== Proteome of Streptococcus pyogenes strain PS006 after 2 h in RPMI 1640 medium [1-361 of 1083] ==

Streptococcus pyogenes (group A streptococcus) is a Gram-positive pathogen capable of causing sepsis. The clinical isolate PS006 was grown overnight in brain heart infusion broth and then incubated for 2 h in RPMI 1640 medium. This RPMI condition is the reference for comparison with human serum. Whole-cell proteins were measured by label-free SWATH mass spectrometry.

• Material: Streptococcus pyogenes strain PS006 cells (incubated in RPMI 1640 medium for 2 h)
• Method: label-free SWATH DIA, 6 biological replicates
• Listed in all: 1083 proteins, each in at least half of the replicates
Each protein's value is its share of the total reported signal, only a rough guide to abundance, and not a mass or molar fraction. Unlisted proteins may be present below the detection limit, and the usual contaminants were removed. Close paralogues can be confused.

1. WP_002986042.1 type I glyceraldehyde-3-phosphate dehydrogenase  5.7%
2. WP_002985288.1 phosphopyruvate hydratase  5.3%
3. WP_002990541.1 elongation factor Tu  4.4%
4. WP_002982320.1 chaperonin GroEL  3.6%
5. WP_011054985.1 phosphoglycerate kinase  2.7%
6. WP_011284963.1 ornithine carbamoyltransferase  2.6%
7. WP_011284835.1 pyruvate kinase  2.1%
8. WP_002984819.1 50S ribosomal protein L7/L12  1.9%
9. WP_002982304.1 peroxiredoxin  1.9%
10. WP_002983803.1 arginine deiminase  1.7%
11. dnaK Chaperone protein DnaK  1.6%
12. WP_002986045.1 elongation factor G  1.4%
13. WP_002989978.1 dihydrolipoyl dehydrogenase  1.3%
14. WP_002984031.1 phosphocarrier protein HPr  1.3%
15. WP_002984475.1 Asp23/Gls24 family envelope stress response protein  1.3%
16. WP_002989981.1 alpha-ketoacid dehydrogenase subunit beta, partial  1.2%
17. WP_002984905.1 30S ribosomal protein S1  1.2%
18. WP_011284830.1 Asp23/Gls24 family envelope stress response protein  1.2%
19. WP_011285246.1 alkyl hydroperoxide reductase subunit F  1.2%
20. fba Fructose-bisphosphate aldolase  1%
21. rpsB Small ribosomal subunit protein uS2  1%
22. WP_011284931.1 NADP-dependent glyceraldehyde-3-phosphate dehydrogenase  0.92%
23. WP_002983920.1 DNA-binding protein HU  0.86%
24. WP_002990539.1 triose-phosphate isomerase  0.84%
25. WP_011054989.1 trigger factor  0.83%
26. WP_002986634.1 50S ribosomal protein L5  0.75%
27. WP_002985768.1 50S ribosomal protein L1  0.74%
28. WP_002984691.1 phosphate acetyltransferase  0.72%
29. WP_002983837.1 DNA starvation/stationary phase protection protein  0.72%
30. WP_009880962.1 carbamate kinase  0.7%
31. WP_002991454.1 IMP dehydrogenase  0.65%
32. WP_002986625.1 30S ribosomal protein S5  0.64%
33. WP_002982258.1 elongation factor Ts  0.62%
34. WP_011284735.1 dihydrolipoamide acetyltransferase  0.61%
35. WP_002984444.1 ATP-dependent 6-phosphofructokinase  0.58%
36. WP_002983363.1 PTS mannose transporter subunit IIAB  0.58%
37. WP_002982710.1 50S ribosomal protein L13  0.57%
38. WP_002983862.1 cell division protein FtsZ  0.56%
39. WP_002986657.1 50S ribosomal protein L4  0.54%
40. WP_002991292.1 co-chaperone GroES  0.54%
41. WP_002982092.1 30S ribosomal protein S4  0.54%
42. WP_002983928.1 phosphoglycerate mutase  0.53%
43. WP_002987748.1 30S ribosomal protein S8  0.51%
44. WP_002984645.1 L-lactate dehydrogenase  0.51%
45. WP_000529929.1 30S ribosomal protein S3  0.48%
46. WP_002986651.1 50S ribosomal protein L22  0.44%
47. WP_002986654.1 50S ribosomal protein L2  0.43%
48. WP_011284703.1 ATP-dependent Clp protease ATP-binding subunit  0.4%
49. WP_002990948.1 manganese-dependent inorganic pyrophosphatase  0.39%
50. WP_002983117.1 30S ribosomal protein S6  0.39%
51. WP_021340820.1 peptide ABC transporter substrate-binding protein  0.38%
52. WP_002984033.1 phosphoenolpyruvate--protein phosphotransferase  0.36%
53. WP_011284754.1 dipeptidase PepV  0.36%
54. WP_011284788.1 NADH oxidase  0.36%
55. WP_011285064.1 transketolase  0.36%
56. WP_002985298.1 50S ribosomal protein L19  0.35%
57. frr Ribosome-recycling factor  0.35%
58. WP_002985307.1 type B 50S ribosomal protein L31  0.34%
59. WP_021340804.1 extracellular solute-binding protein  0.34%
60. WP_002985235.1 F0F1 ATP synthase subunit beta  0.34%
61. WP_002984821.1 50S ribosomal protein L10  0.34%
62. WP_002986567.1 DNA-directed RNA polymerase subunit beta  0.33%
63. argS Arginine--tRNA ligase  0.33%
64. WP_002990800.1 50S ribosomal protein L11  0.32%
65. WP_011284962.1 Sapep family Mn(2+)-dependent dipeptidase  0.32%
66. hpf Ribosome hibernation promotion factor  0.31%
67. rpoC DNA-directed RNA polymerase subunit beta'  0.31%
68. WP_002986629.1 50S ribosomal protein L6  0.3%
69. WP_002986622.1 50S ribosomal protein L15  0.3%
70. WP_002989983.1 thiamine pyrophosphate-dependent dehydrogenase E1 component subunit alpha  0.3%
71. WP_002986047.1 30S ribosomal protein S7  0.29%
72. WP_002986607.1 DNA-directed RNA polymerase subunit alpha  0.29%
73. WP_010922158.1 PTS fructose transporter subunit IIC  0.29%
74. WP_002985238.1 F0F1 ATP synthase subunit alpha  0.28%
75. WP_003052292.1 PTS sugar transporter subunit IIB  0.27%
76. WP_002989701.1 BMP family ABC transporter substrate-binding protein  0.27%
77. WP_002986615.1 30S ribosomal protein S13  0.27%
78. WP_002986049.1 30S ribosomal protein S12  0.27%
79. pgi Glucose-6-phosphate isomerase  0.26%
80. WP_002983882.1 ATP-dependent Clp protease ATP-binding subunit  0.26%
81. WP_010922593.1 beta-ketoacyl-[acyl-carrier-protein] synthase II  0.26%
82. WP_011284815.1 phospho-sugar mutase  0.25%
83. WP_000775731.1 50S ribosomal protein L29  0.24%
84. WP_002988925.1 aminopeptidase C  0.24%
85. WP_002983491.1 translation initiation factor IF-2  0.23%
86. deoB Phosphopentomutase  0.23%
87. WP_002982716.1 30S ribosomal protein S9  0.23%
88. WP_001284518.1 30S ribosomal protein S10  0.22%
89. WP_002991078.1 amino acid ABC transporter substrate-binding protein  0.21%
90. WP_011285168.1 tagatose-bisphosphate aldolase  0.2%
91. WP_023079706.1 DAK2 domain-containing protein  0.2%
92. WP_002983313.1 nucleotide exchange factor GrpE  0.2%
93. purA Adenylosuccinate synthetase  0.2%
94. WP_002984845.1 PTS system mannose/fructose/N-acetylgalactosamine-transporter subunit IIB  0.2%
95. WP_011018156.1 3-oxoacyl-[acyl-carrier-protein] reductase  0.2%
96. WP_002987739.1 50S ribosomal protein L3  0.2%
97. WP_011285152.1 type I glutamate--ammonia ligase  0.2%
98. WP_002986644.1 50S ribosomal protein L16  0.19%
99. WP_001118387.1 30S ribosomal protein S11  0.19%
100. WP_009880616.1 glutamine-hydrolyzing GMP synthase  0.19%
101. WP_021340855.1 ribose-phosphate diphosphokinase  0.19%
102. WP_011284397.1 ATP-dependent metallopeptidase FtsH/Yme1/Tma family protein  0.19%
103. WP_002993567.1 foldase PrsA  0.19%
104. WP_002991052.1 response regulator transcription factor  0.19%
105. WP_003053715.1 purine-nucleoside phosphorylase  0.19%
106. WP_011284606.1 type II toxin-antitoxin system RelB/DinJ family antitoxin  0.18%
107. alaS Alanine--tRNA ligase  0.18%
108. WP_011285046.1 cysteine synthase A  0.18%
109. WP_002983847.1 translational GTPase TypA  0.18%
110. WP_011284901.1 transporter substrate-binding domain-containing protein  0.18%
111. WP_002982634.1 30S ribosomal protein S15  0.18%
112. WP_011284902.1 amino acid ABC transporter ATP-binding protein  0.17%
113. lacG 6-phospho-beta-galactosidase  0.17%
114. WP_010922606.1 universal stress protein  0.17%
115. WP_002987754.1 adenylate kinase  0.16%
116. rpmA Large ribosomal subunit protein bL27  0.16%
117. WP_002985149.1 50S ribosomal protein L20  0.16%
118. WP_002985548.1 hypothetical protein  0.16%
119. WP_002986656.1 50S ribosomal protein L23  0.16%
120. WP_004218965.1 metal ABC transporter substrate-binding protein  0.16%
121. WP_021340932.1 hypothetical protein  0.15%
122. WP_002994275.1 aldo/keto reductase  0.15%
123. WP_002987751.1 50S ribosomal protein L18  0.15%
124. WP_011285256.1 endopeptidase  0.15%
125. ackA Acetate kinase  0.15%
126. WP_002986624.1 50S ribosomal protein L30  0.15%
127. WP_011284834.1 glutamine--fructose-6-phosphate transaminase (isomerizing)  0.14%
128. WP_011284413.1 alcohol dehydrogenase AdhP  0.14%
129. WP_021340728.1 (S)-acetoin forming diacetyl reductase  0.14%
130. secA Protein translocase subunit SecA  0.14%
131. WP_011184463.1 phosphoglucosamine mutase  0.14%
132. WP_000533765.1 30S ribosomal protein S19  0.13%
133. WP_002983356.1 PTS mannose/fructose/sorbose transporter family subunit IID  0.13%
134. WP_002986105.1 glutamate--tRNA ligase  0.13%
135. WP_001162959.1 thioredoxin  0.13%
136. WP_011285013.1 LPXTG cell wall anchor domain-containing protein  0.12%
137. WP_014407610.1 PepN family protein  0.12%
138. glyS Glycine--tRNA ligase beta subunit  0.12%
139. WP_011284752.1 NAD-dependent succinate-semialdehyde dehydrogenase  0.12%
140. recA Protein RecA  0.12%
141. WP_002983977.1 superoxide dismutase  0.12%
142. proS Proline--tRNA ligase  0.12%
143. WP_000615920.1 50S ribosomal protein L14  0.12%
144. WP_002986602.1 50S ribosomal protein L17  0.12%
145. WP_011284728.1 glucose-1-phosphate thymidylyltransferase  0.12%
146. WP_030126547.1 purine-nucleoside phosphorylase  0.12%
147. WP_002985854.1 uracil phosphoribosyltransferase  0.12%
148. ileS Isoleucine--tRNA ligase  0.12%
149. WP_011285167.1 PTS lactose transporter subunit IIBC  0.12%
150. WP_002985680.1 catabolite control protein A  0.11%
151. efp Elongation factor P  0.11%
152. WP_011284717.1 branched-chain amino acid aminotransferase  0.11%
153. WP_011285122.1 Asp23/Gls24 family envelope stress response protein  0.11%
154. WP_021340805.1 extracellular solute-binding protein  0.11%
155. WP_011285339.1 ATP-binding cassette domain-containing protein  0.1%
156. WP_002990299.1 large conductance mechanosensitive channel protein MscL  0.1%
157. valS Valine--tRNA ligase  0.1%
158. WP_002984003.1 foldase PrsA  0.1%
159. WP_021340793.1 signal recognition particle protein  0.1%
160. aspS Aspartate--tRNA ligase  0.1%
161. WP_002985544.1 lysine--tRNA ligase  0.1%
162. WP_002993686.1 sn-glycerol-3-phosphate ABC transporter ATP-binding protein UgpC  0.1%
163. WP_002986636.1 50S ribosomal protein L24  0.1%
164. WP_047298191.1 YSIRK-type signal peptide-containing protein  0.099%
165. rplI Large ribosomal subunit protein bL9  0.099%
166. apbA 2-dehydropantoate 2-reductase  0.097%
167. WP_002982507.1 CsbD family protein  0.095%
168. WP_002985979.1 YebC/PmpR family DNA-binding transcriptional regulator  0.093%
169. WP_011285340.1 PDZ domain-containing protein  0.092%
170. thrS Threonine--tRNA ligase  0.091%
171. serS Serine--tRNA ligase  0.091%
172. WP_023079722.1 oleate hydratase  0.089%
173. WP_002994169.1 pyroglutamyl-peptidase I  0.088%
174. WP_002989099.1 DivIVA domain-containing protein  0.085%
175. gatA Glutamyl-tRNA(Gln) amidotransferase subunit A  0.084%
176. gpsA Glycerol-3-phosphate dehydrogenase [NAD(P)+]  0.084%
177. WP_002982194.1 IreB family regulatory phosphoprotein  0.084%
178. WP_000290414.1 50S ribosomal protein L32  0.084%
179. M6_Spy1382 Putative protein phosphatase 2C-type  0.083%
180. WP_021340909.1 SPFH domain-containing protein  0.083%
181. dltA D-alanine--D-alanyl carrier protein ligase  0.082%
182. WP_002989923.1 NAD(P)H nitroreductase  0.082%
183. WP_002988921.1 nicotinate phosphoribosyltransferase  0.082%
184. WP_002983333.1 enoyl-[acyl-carrier-protein] reductase FabK  0.081%
185. pheT Phenylalanine--tRNA ligase beta subunit  0.081%
186. WP_011284505.1 Fe-S cluster assembly ATPase SufC  0.081%
187. WP_011284608.1 signal recognition particle-docking protein FtsY  0.08%
188. WP_021340905.1 GTP-sensing pleiotropic transcriptional regulator CodY  0.08%
189. WP_011284920.1 methionyl aminopeptidase  0.079%
190. rnj2 Ribonuclease J 2  0.078%
191. WP_002985501.1 cation-translocating P-type ATPase  0.077%
192. WP_010922573.1 galactose-6-phosphate isomerase subunit LacA  0.075%
193. WP_002982747.1 galactose-6-phosphate isomerase subunit LacA  0.075%
194. WP_010922595.1 ACP S-malonyltransferase  0.073%
195. WP_021340964.1 dTDP-4-dehydrorhamnose reductase  0.073%
196. WP_002990572.1 YtxH domain-containing protein  0.073%
197. WP_002988205.1 YbaB/EbfC family nucleoid-associated protein  0.072%
198. WP_021340741.1 oligoendopeptidase F  0.072%
199. WP_011284488.1 protein jag  0.069%
200. WP_002988908.1 thioredoxin-disulfide reductase  0.069%
201. WP_002987881.1 transcription termination/antitermination protein NusG  0.068%
202. WP_002989158.1 DEAD/DEAH box helicase  0.067%
203. WP_002991299.1 cold-shock protein  0.066%
204. mutS DNA mismatch repair protein MutS  0.065%
205. WP_011284395.1 redox-regulated ATPase YchF  0.065%
206. leuS Leucine--tRNA ligase  0.064%
207. WP_011285151.1 ribonuclease J  0.063%
208. WP_010922572.1 galactose-6-phosphate isomerase subunit LacB  0.063%
209. WP_002993430.1 class 1b ribonucleoside-diphosphate reductase subunit alpha  0.062%
210. WP_002985437.1 asparagine--tRNA ligase  0.062%
211. rfbC Protein RmlC homolog  0.062%
212. WP_098187660.1 DUF3042 family protein  0.062%
213. WP_011284589.1 aminopeptidase P family protein  0.062%
214. WP_011285055.1 hypothetical protein  0.061%
215. WP_001040189.1 translation initiation factor IF-1  0.061%
216. WP_002985093.1 bifunctional pyr operon transcriptional regulator/uracil phosphoribosyltransferase PyrR  0.061%
217. WP_002994648.1 Stk1 family PASTA domain-containing Ser/Thr kinase  0.06%
218. WP_009880399.1 ROK family glucokinase  0.059%
219. rpmG Large ribosomal subunit protein bL33  0.059%
220. WP_076638063.1 BMP family ABC transporter substrate-binding protein  0.059%
221. WP_021340890.1 excinuclease ABC subunit UvrA  0.058%
222. WP_011285153.1 5'-nucleotidase, lipoprotein e(P4) family  0.058%
223. WP_011284409.1 adenylosuccinate lyase  0.058%
224. WP_011285221.1 YSIRK-type signal peptide-containing protein  0.057%
225. WP_002983860.1 cell division protein FtsA  0.057%
226. WP_011284681.1 carbamoyl-phosphate synthase large subunit  0.057%
227. WP_119774117.1 methionyl-tRNA formyltransferase  0.057%
228. prs2 Putative ribose-phosphate pyrophosphokinase 2  0.057%
229. WP_021340925.1 ABC transporter ATP-binding protein  0.057%
230. gatB Aspartyl/glutamyl-tRNA(Asn/Gln) amidotransferase subunit B  0.057%
231. WP_002988954.1 ribonuclease Y  0.056%
232. WP_002993772.1 molecular chaperone DnaJ  0.056%
233. WP_011284469.1 DNA polymerase I  0.056%
234. metK S-adenosylmethionine synthase  0.055%
235. M28_Spy1076 UPF0371 protein M28_Spy1076  0.054%
236. WP_011285057.1 penicillin-binding protein  0.054%
237. WP_011284542.1 methionine--tRNA ligase  0.054%
238. WP_011284767.1 dihydropteroate synthase  0.054%
239. WP_002984470.1 alkaline shock response membrane anchor protein AmaP  0.053%
240. WP_011285185.1 polyribonucleotide nucleotidyltransferase  0.052%
241. WP_002983810.1 YfcC family protein  0.052%
242. WP_002985743.1  0.051%
243. WP_002985187.1 RNA polymerase sigma factor RpoD  0.051%
244. hisS Histidine--tRNA ligase  0.051%
245. clpP ATP-dependent Clp protease proteolytic subunit  0.051%
246. WP_001182060.1 uridine phosphorylase  0.05%
247. WP_023079837.1 formate--tetrahydrofolate ligase  0.049%
248. WP_002990420.1 ATP synthase F0 subunit B  0.048%
249. WP_021340740.1 DNA topoisomerase (ATP-hydrolyzing) subunit B  0.048%
250. WP_002983626.1 cell division regulator GpsB  0.048%
251. WP_002990580.1 HPr kinase/phosphorylase  0.047%
252. WP_002990109.1 adenine phosphoribosyltransferase  0.047%
253. WP_002983122.1 single-stranded DNA-binding protein  0.047%
254. plsX Phosphate acyltransferase  0.047%
255. obg GTPase Obg  0.047%
256. WP_002990414.1 UDP-N-acetylglucosamine 1-carboxyvinyltransferase  0.046%
257. WP_002981912.1 hypoxanthine phosphoribosyltransferase  0.046%
258. WP_011284625.1 sugar-phosphatase  0.046%
259. lacB2 Galactose-6-phosphate isomerase subunit LacB 2  0.046%
260. WP_011285226.1 efflux RND transporter periplasmic adaptor subunit  0.046%
261. WP_002985116.1 50S ribosomal protein L21  0.045%
262. WP_002983142.1 30S ribosomal protein S18  0.045%
263. WP_002983485.1 transcription termination/antitermination protein NusA  0.045%
264. WP_011285263.1 anaerobic ribonucleoside-triphosphate reductase  0.044%
265. WP_002990455.1 septation ring formation regulator EzrA  0.044%
266. prfC Peptide chain release factor 3  0.044%
267. WP_002984948.1 ATP-dependent Clp protease ATP-binding subunit ClpX  0.044%
268. WP_002991076.1 MetQ/NlpA family ABC transporter substrate-binding protein  0.044%
269. WP_002983878.1 DUF1827 family protein  0.044%
270. WP_002983343.1 3-hydroxyacyl-ACP dehydratase FabZ  0.043%
271. WP_002987661.1 DNA polymerase III subunit beta  0.043%
272. WP_010922342.1 lipoate--protein ligase  0.043%
273. WP_021340968.1 orotate phosphoribosyltransferase  0.042%
274. WP_010922565.1 glycine--tRNA ligase subunit alpha  0.042%
275. WP_002982442.1 hypothetical protein  0.042%
276. WP_011284672.1 LysM domain-containing protein  0.042%
277. WP_021340946.1 ABC transporter substrate-binding protein  0.041%
278. WP_011284412.1 bifunctional acetaldehyde-CoA/alcohol dehydrogenase  0.041%
279. WP_011284887.1 glycogen/starch/alpha-glucan family phosphorylase  0.04%
280. WP_002988147.1 DNA-directed RNA polymerase subunit delta  0.04%
281. WP_011054496.1 DNA gyrase subunit A  0.04%
282. WP_002984437.1 ABC transporter ATP-binding protein  0.04%
283. WP_002986125.1 UTP--glucose-1-phosphate uridylyltransferase GalU  0.039%
284. WP_002985152.1 translation initiation factor IF-3  0.039%
285. WP_011284506.1 Fe-S cluster assembly protein SufD  0.039%
286. metN Methionine import ATP-binding protein MetN  0.038%
287. tyrS Tyrosine--tRNA ligase  0.038%
288. WP_011285186.1 transaldolase  0.038%
289. WP_002989943.1 elongation factor 4  0.038%
290. WP_002984473.1 DUF2273 domain-containing protein  0.037%
291. WP_021340868.1 bifunctional Cof-type HAD-IIB family hydrolase/peptidylprolyl isomerase  0.037%
292. WP_011284793.1 type I DNA topoisomerase  0.037%
293. WP_002993334.1 phospho-sugar mutase  0.037%
294. WP_002982624.1 peptide deformylase  0.036%
295. WP_002984514.1 phosphate signaling complex protein PhoU  0.036%
296. WP_011285087.1 acetyl-CoA carboxylase carboxyl transferase subunit alpha  0.036%
297. WP_011285071.1 N-acetylglucosamine-6-phosphate deacetylase  0.036%
298. mnmA tRNA-specific 2-thiouridylase MnmA  0.036%
299. WP_010922388.1 cyclomaltodextrin glucanotransferase  0.035%
300. WP_002985765.1 UMP kinase  0.035%
301. WP_000048058.1 30S ribosomal protein S21  0.035%
302. pyrG CTP synthase  0.035%
303. WP_011284489.1 carbohydrate ABC transporter substrate-binding protein  0.035%
304. WP_011284451.1 toxic anion resistance protein  0.035%
305. pepT Peptidase T  0.034%
306. WP_011017933.1 class 1b ribonucleoside-diphosphate reductase subunit beta  0.034%
307. WP_002985236.1 F0F1 ATP synthase subunit gamma  0.034%
308. der GTPase Der  0.034%
309. WP_002985151.1 50S ribosomal protein L35  0.034%
310. WP_002983074.1 signal peptidase I  0.034%
311. WP_002985561.1 DUF948 domain-containing protein  0.033%
312. WP_002990993.1 transcription elongation factor GreA  0.032%
313. WP_002982687.1 DegV family protein  0.032%
314. WP_000440811.1 30S ribosomal protein S17  0.032%
315. WP_002983053.1 peptidase  0.031%
316. WP_002986345.1 glycine betaine/L-proline ABC transporter ATP-binding protein  0.031%
317. WP_002986015.1 Fe-S cluster assembly protein SufB  0.031%
318. WP_076642397.1 LPXTG cell wall anchor domain-containing protein  0.03%
319. WP_011284965.1 hypothetical protein  0.03%
320. WP_011018294.1 ATP-dependent Clp protease ATP-binding subunit  0.03%
321. WP_021340685.1 tRNA dihydrouridine synthase DusB  0.03%
322. WP_021340818.1 transporter substrate-binding domain-containing protein  0.03%
323. WP_002990429.1 ABC transporter ATP-binding protein  0.029%
324. WP_009880409.1 (d)CMP kinase  0.029%
325. WP_009880813.1 30S ribosome-binding factor RbfA  0.029%
326. WP_002989018.1 hypothetical protein  0.029%
327. WP_002985776.1 peptidylprolyl isomerase  0.029%
328. WP_002984906.1 DUF2969 domain-containing protein  0.029%
329. M28_Spy0517 Nucleotide-binding protein M28_Spy0517  0.029%
330. WP_011284739.1 lipoate--protein ligase  0.029%
331. WP_002992227.1 ABC transporter permease  0.029%
332. WP_030126554.1 VWA domain-containing protein  0.029%
333. WP_023079729.1 DUF853 domain-containing protein  0.029%
334. WP_002992072.1 pur operon repressor  0.029%
335. WP_002984625.1 ribosome biogenesis GTPase YlqF  0.029%
336. WP_010922667.1 23S rRNA (guanosine(2251)-2'-O)-methyltransferase RlmB  0.029%
337. WP_023079788.1 LPXTG cell wall anchor domain-containing protein  0.028%
338. WP_011284879.1 hypothetical protein  0.028%
339. WP_002984705.1 redox-sensing transcriptional repressor Rex  0.028%
340. WP_002991455.1 tryptophan--tRNA ligase  0.028%
341. WP_002985252.1 YegS/Rv2252/BmrU family lipid kinase  0.028%
342. WP_003057440.1 phenylalanine--tRNA ligase subunit alpha  0.028%
343. WP_021340971.1 hydroxymethylglutaryl-CoA synthase  0.028%
344. WP_021340997.1 glucosamine-6-phosphate deaminase  0.027%
345. WP_002984476.1 CsbD family protein  0.027%
346. WP_002990139.1 orotidine-5'-phosphate decarboxylase  0.027%
347. WP_076638075.1 copper-translocating P-type ATPase  0.027%
348. WP_002986055.1 HD domain-containing protein  0.027%
349. WP_011528901.1 acetyl-CoA carboxylase carboxyltransferase subunit beta  0.027%
350. tsaD tRNA N6-adenosine threonylcarbamoyltransferase  0.027%
351. WP_011285111.1 CHAP domain-containing protein  0.027%
352. WP_010921769.1 CHAP domain-containing protein  0.027%
353. WP_011284524.1 nucleoside-triphosphate diphosphatase  0.026%
354. WP_002984765.1 GTP cyclohydrolase I FolE  0.026%
355. WP_002983569.1 fructose-6-phosphate aldolase  0.026%
356. WP_021340961.1 DNA topoisomerase IV subunit A  0.026%
357. WP_002985455.1 cell division ATP-binding protein FtsE  0.025%
358. WP_096466706.1 peptide chain release factor 2  0.025%
359. WP_011285258.1 PTS trehalose transporter subunit IIBC  0.025%
360. WP_002986311.1 MBL fold metallo-hydrolase  0.025%
361. WP_011284689.1 1-phosphofructokinase  0.024%

Glyceraldehyde-3-phosphate dehydrogenase, enolase, elongation factor Tu and GroEL are the most abundant proteins. Ornithine carbamoyltransferase, arginine deiminase and carbamate kinase of the arginine deiminase pathway rank high, alongside many ribosomal proteins.